== CTHT_0005640 (Putative cytoplasm protein), Chaetomium thermophilum [G0RY70] ==

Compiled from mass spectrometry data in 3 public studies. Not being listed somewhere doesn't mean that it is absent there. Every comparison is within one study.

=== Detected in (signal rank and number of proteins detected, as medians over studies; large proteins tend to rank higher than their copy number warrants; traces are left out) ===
• cultured cells [rank 2000 of 5000 (1 study)]

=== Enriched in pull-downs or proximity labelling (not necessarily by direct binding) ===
• Naa15 pull-down vs untagged wild-type control — IgG-Sepharose TAP pull-outs from mycelium of Chaetomium thermophilum — 4.3× (n=3)
• SND3-TwinStrep/CCDC47-FLAG pull-down vs wild-type control pull-down, both in the ribosome-pellet fraction — ribosome-pellet fraction of anti-FLAG pull-downs from Chaetomium thermophilum membranes — 3.4× (n=4)